## L3HYPDH – Trans-3-hydroxy-L-proline dehydratase, Homo sapiens (entries 1 to 186 of 372)

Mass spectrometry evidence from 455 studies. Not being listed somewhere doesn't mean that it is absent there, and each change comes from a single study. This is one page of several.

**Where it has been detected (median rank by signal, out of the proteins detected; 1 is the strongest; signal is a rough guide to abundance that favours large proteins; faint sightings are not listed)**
- iPSC-derived astrocytes (Homo sapiens with JC polyomavirus); rank 1200 of 7600 (1 study)
- U-87 MG cells; rank 1100 of 5200 (4 studies, 68 to 1500)
- EA.hy926 cells; rank 1600 of 7900 (2 studies, 1100 to 2000)
- NCI-H1975 cells; rank 1700 of 7900 (1 study)
- iPSC-derived endothelial cells; rank 1500 of 6700 (1 study)
- PC-3 and PC-3M cells; rank 970 of 2600 (1 study)
- cholangiocytes; rank 1700 of 7500 (1 study)
- QBI-293 cells; rank 1700 of 7000 (1 study)
- articular chondrocytes; rank 1700 of 7200 (1 study)
- choroid plexus organoids; rank 1600 of 6300 (1 study)
- neuroepithelial stem cells; rank 1200 of 3200 (1 study)
- dermal fibroblasts; rank 1700 of 6400 (3 studies, 1500 to 3100)
- medulla oblongata; rank 1100 of 2900 (1 study)
- PC-3 cells; rank 1700 of 5800 (8 studies, middle half 1400 to 2100)
- aortic valve; rank 1400 of 3800 (1 study)
- BLM cells; rank 2000 of 7700 (1 study)
- MelJuSo cells; rank 1900 of 6700 (1 study)
- lentoid bodies; rank 2200 of 8700 (1 study)
- Panc-1 cells; rank 2000 of 6600 (5 studies, 1800 to 2800)
- iPSC-derived macrophages; rank 2100 of 7200 (2 studies, 1900 to 2200)
- podocytes; rank 1300 of 2900 (1 study)
- SNU-387 cells; rank 2000 of 6300 (2 studies, 1400 to 2600)
- glioblastoma cells; rank 2100 of 7200 (3 studies, 1400 to 3000)
- SNU-423 cells; rank 2000 of 6600 (1 study)
- umbilical vein endothelial cells; rank 1900 of 5900 (3 studies, 1800 to 2800)
- differentiated neurons; rank 1400 of 3200 (1 study)
- GSC456 glioblastoma stem cells; rank 2100 of 7000 (1 study)
- CHP-212 cells; rank 1100 of 1900 (1 study)
- thoracic aorta; rank 2100 of 6800 (1 study)
- breast; rank 2200 of 7300 (1 study)
- WM239A cells; rank 2200 of 7200 (1 study)
- RCC4 cells; rank 2100 of 6300 (1 study)
- A549 cells (Homo sapiens with Severe acute respiratory syndrome coronavirus 2); rank 2000 of 6000 (2 studies, 1400 to 2700)
- cartilage chondrocytes; rank 1500 of 3100 (1 study)
- brown adipocytes; rank 1500 of 3100 (1 study)
- femoral artery; rank 1600 of 3600 (1 study)
- mitral valve; rank 1500 of 3000 (1 study)
- adipocytes; rank 1600 of 3700 (2 studies, 1200 to 2000)
- mural thrombus; rank 1100 of 1700 (1 study)
- bone marrow mesenchymal stromal cells; rank 2100 of 5800 (1 study)
- BT40 cells; rank 1900 of 4600 (1 study)
- carotid artery; rank 1300 of 2200 (1 study)
- platelets; rank 1700 of 3800 (2 studies, 1300 to 2200)
- skeletal muscle myotubes; rank 1600 of 3400 (2 studies, 1200 to 2000)
- synovial fibroblasts; rank 2200 of 6000 (1 study)
- coronary artery endothelial cells; rank 1900 of 4700 (3 studies, 1900 to 2000)
- white matter; rank 2100 of 5200 (2 studies, 1600 to 2500)
- dermal microvascular endothelial cells; rank 2300 of 6500 (1 study)
- AML cells; rank 2300 of 6200 (2 studies, 2000 to 2600)
- HL-60 cells; rank 2000 of 4800 (2 studies, 1600 to 2400)
- HepaRG cells; rank 1500 of 2400 (1 study)
- microglia; rank 2500 of 7200 (1 study)
- dental pulp stem cells; rank 2000 of 4400 (1 study)
- HMC3 cells; rank 2700 of 8200 (1 study)
- H1792 cells; rank 1600 of 2900 (1 study)
- kidney; rank 2000 of 4200 (4 studies, 1400 to 2400)
- SUM159PT cells; rank 2400 of 6000 (4 studies, 1900 to 4000)
- brainstem; rank 1900 of 4000 (1 study)
- BT-549 cells; rank 2600 of 7500 (1 study)
- meninges; rank 1700 of 3100 (1 study)
- HCCLM3 cells; rank 2300 of 5800 (1 study)
- myotubes; rank 2100 of 4800 (1 study)
- osteoblasts; rank 2600 of 7100 (1 study)
- trigeminal ganglion; rank 1500 of 2300 (1 study)
- bone marrow mesenchymal stem cells; rank 2300 of 5500 (2 studies, 2000 to 2600)
- H4 cells; rank 2200 of 5100 (1 study)
- subcutaneous adipose tissue; rank 2100 of 4800 (2 studies, 1400 to 2900)
- hippocampus; rank 2000 of 4100 (1 study)
- SK-MEL-147 cells; rank 2800 of 8000 (1 study)
- infrarenal aorta; rank 1500 of 2300 (1 study)
- HT-1080 cells; rank 2600 of 6600 (4 studies, 2000 to 3700)
- LN-229 cells; rank 1700 of 2900 (1 study)
- blood outgrowth endothelial cells; rank 2900 of 8300 (1 study)
- placenta barrier model; rank 2600 of 7000 (1 study)
- MRC-5 cells (Homo sapiens with Simian adenovirus Y25 with Severe acute respiratory syndrome coronavirus 2); rank 2400 of 5900 (1 study)
- cultured adipocytes; rank 2500 of 6000 (1 study)
- DKFZ-BT40 cells; rank 2400 of 5600 (1 study)
- NCI-H2030 cells; rank 2400 of 5600 (2 studies, 1400 to 3400)
- liver endothelial cells; rank 2900 of 8400 (1 study)
- lung endothelial cells; rank 3000 of 8500 (1 study)
- Patu-T cells; rank 1700 of 2800 (1 study)
- HEK293A cells; rank 2100 of 4400 (1 study)
- pancreatic tumor; rank 2900 of 8200 (2 studies, 2700 to 3100)
- NCH82 cells; rank 1600 of 2600 (1 study)
- ReN-derived astrocytes; rank 1600 of 2300 (1 study)
- differentiated neural progenitor cells; rank 2500 of 5900 (1 study)
- KGN cells; rank 2100 of 4100 (3 studies, 1700 to 2300)
- kidney tubules; rank 2300 of 5000 (1 study)
- adrenal gland; rank 2700 of 6900 (2 studies, 1900 to 3500)
- pericytes; rank 2600 of 6500 (1 study)
- tumor pericytes; rank 2400 of 5600 (1 study)
- high-grade glioma; rank 2200 of 4600 (1 study)
- bone marrow mesenchymal progenitor cells; rank 1900 of 3500 (1 study)
- iPSC-derived astrocytes; rank 2700 of 6900 (3 studies, 900 to 3600)
- LGG275 astrocytoma cells; rank 2400 of 5300 (1 study)
- U251 cells; rank 2400 of 5400 (3 studies, 2100 to 4200)
- DU145 cells; rank 2600 of 6000 (1 study)
- carotid atherosclerotic plaque; rank 2200 of 4400 (1 study)
- LX-2 cells; rank 2800 of 7300 (2 studies, 2100 to 3600)
- DAOY cells; rank 2600 of 5900 (2 studies, 1500 to 3600)
- aortic endothelial cells; rank 3100 of 8600 (1 study)
- VL-17A cells; rank 2600 of 6100 (1 study)
- MRC-5 cells; rank 2600 of 5900 (1 study)
- pleura; rank 2500 of 5500 (1 study)
- cerebral cortex; rank 2700 of 6100 (2 studies, 2500 to 2800)
- coronary artery smooth muscle cells; rank 2100 of 3800 (1 study)
- ARPE-19 cells; rank 2800 of 6600 (2 studies, 2300 to 3300)
- endothelial colony forming cells; rank 3100 of 8300 (1 study)
- skin fibroblasts; rank 2300 of 4400 (7 studies, 1100 to 3200)
- Hep3B2.1-7 cells; rank 2800 of 6600 (1 study)
- DKFZ-BT66 cells; rank 2600 of 5700 (1 study)
- primary hepatocytes; rank 2500 of 5400 (2 studies, 2300 to 2800)
- SU-DIPGXIII cells; rank 1800 of 2600 (1 study)
- endothelial cells; rank 2300 of 4300 (1 study)
- kidney tubulointerstitium; rank 2900 of 6800 (1 study)
- low-grade serous ovarian cancer cells; rank 2000 of 3400 (1 study)
- A549 cells (Homo sapiens with Influenza B virus); rank 2600 of 5300 (1 study)
- OVCAR-8 cells; rank 2900 of 6600 (1 study)
- IMR-90 cells; rank 3000 of 7500 (1 study)
- kidney endothelial cells; rank 3200 of 8500 (1 study)
- myoblasts; rank 2000 of 3400 (1 study)
- gingival fibroblasts (Homo sapiens with Human alphaherpesvirus 1); rank 2500 of 5200 (1 study)
- pericytes (Homo sapiens with Severe acute respiratory syndrome coronavirus 2); rank 2800 of 6500 (1 study)
- pericytes (Homo sapiens with Human immunodeficiency virus 1 with Severe acute respiratory syndrome coronavirus 2); rank 2900 of 6500 (1 study)
- stem cell-derived cardiomyocyte aggregates; rank 2300 of 4000 (1 study)
- BJ-5ta cells; rank 2900 of 6400 (1 study)
- Hs 766T cells; rank 1900 of 2700 (1 study)
- lung adenocarcinoma cells; rank 3100 of 7100 (2 studies, 2800 to 3400)
- SK-MEL-2 cells; rank 3000 of 6600 (1 study)
- brain; rank 2600 of 5100 (3 studies, 1100 to 3100)
- hTERT RPE-1 cells; rank 3100 of 7100 (3 studies, 1700 to 3500)
- synovial membrane; rank 3100 of 7000 (1 study)
- cerebral organoids; rank 3100 of 6900 (2 studies, 2000 to 4200)
- brain endothelial cells; rank 3400 of 8500 (1 study)
- mesenchymal stem cells; rank 2900 of 6300 (3 studies, 1800 to 3600)
- skull; rank 2100 of 3300 (1 study)
- A549 cells; rank 3100 of 7100 (18 studies, middle half 2900 to 3400)
- skeletal muscle; rank 2500 of 4700 (3 studies, 1900 to 3100)
- olfactory bulb; rank 2100 of 3300 (1 study)
- H226 cells; rank 2100 of 3100 (1 study)
- skin; rank 2600 of 5100 (2 studies, 2000 to 3300)
- kidney tubular epithelial cells; rank 3600 of 9200 (1 study)
- U2OS cells; rank 3100 of 7000 (8 studies, middle half 2800 to 4500)
- cardiac fibroblasts; rank 2100 of 3200 (2 studies, 1700 to 2500)
- left ventricle; rank 2800 of 5600 (4 studies, 2000 to 3300)
- HUVEC; rank 3000 of 6500 (5 studies, 1500 to 3400)
- meibomian gland carcinoma cells; rank 2300 of 3800 (1 study)
- cardiac endothelial cells; rank 3500 of 8400 (1 study)
- T24 cells; rank 3400 of 7700 (2 studies, 1900 to 4800)
- fibroblasts; rank 3200 of 6800 (3 studies, 2900 to 3400)
- myoblasts (Homo sapiens with Zika virus); rank 2200 of 3300 (1 study)
- A549-ACE2 cells; rank 3100 of 6300 (1 study)
- MD55A3 cells; rank 3400 of 7700 (1 study)
- TIG-3 cells; rank 3200 of 6700 (1 study)
- iPSC-derived retinal pigment epithelium; rank 3400 of 7600 (1 study)
- SK-MEL-28 cells; rank 4100 of 11000 (1 study)
- fibroblasts (Homo sapiens with Murine respirovirus); rank 3400 of 7300 (1 study)
- SK-OV-3 cells; rank 2700 of 4800 (1 study)
- right atrium; rank 2900 of 5200 (2 studies, 2800 to 3000)
- olfactory mucosa; rank 2300 of 3300 (1 study)
- diffuse intrinsic pontine glioma cells; rank 2300 of 3300 (1 study)
- cortical organoids; rank 2800 of 4800 (1 study)
- HAP1 cells; rank 3400 of 7100 (10 studies, middle half 3100 to 4000)
- pancreatic stellate cells; rank 2600 of 4200 (1 study)
- soleus muscle; rank 2400 of 3600 (1 study)
- SH-SY5Y cells; rank 3800 of 8900 (2 studies, 2200 to 5300)
- lung microvascular endothelial cells; rank 2700 of 4600 (1 study)
- mesangial cells; rank 3300 of 6800 (1 study)
- MFM223 and MDA-MB-231 cells; rank 3400 of 6900 (1 study)
- valve interstitial cells; rank 3500 of 7600 (1 study)
- A549-ACE2 cells (Homo sapiens with Severe acute respiratory syndrome-related coronavirus); rank 2800 of 4800 (1 study)
- osteosarcoma cells; rank 3400 of 7100 (1 study)
- bone marrow stromal stem cells; rank 2500 of 3700 (1 study)
- myocardium; rank 3200 of 6000 (1 study)
- heart left ventricle; rank 3000 of 5500 (3 studies, 1800 to 3200)
- glioma stem cells; rank 3800 of 8500 (2 studies, 3600 to 4000)
- kidney cortex; rank 2800 of 4600 (2 studies, 2100 to 3600)
- HK-2 cells (Homo sapiens with Severe acute respiratory syndrome coronavirus 2); rank 2700 of 4300 (1 study)
- liver; rank 2900 of 4900 (12 studies, middle half 2400 to 3000)
- breast tumor; rank 3100 of 5400 (2 studies, 2500 to 3600)
- PSN1 cells; rank 4000 of 8900 (1 study)
- AsPC-1 cells; rank 3500 of 6700 (1 study)
- A549 cells (Homo sapiens with Simian adenovirus Y25 with Severe acute respiratory syndrome coronavirus 2); rank 3400 of 6400 (1 study)
- A549-ACE2 cells (Homo sapiens with Severe acute respiratory syndrome coronavirus 2); rank 3300 of 6000 (2 studies, 2700 to 3900)
- lung; rank 4000 of 8800 (3 studies, 3900 to 4400)
- HEK293 cells; rank 3600 of 7200 (18 studies, middle half 3200 to 4200)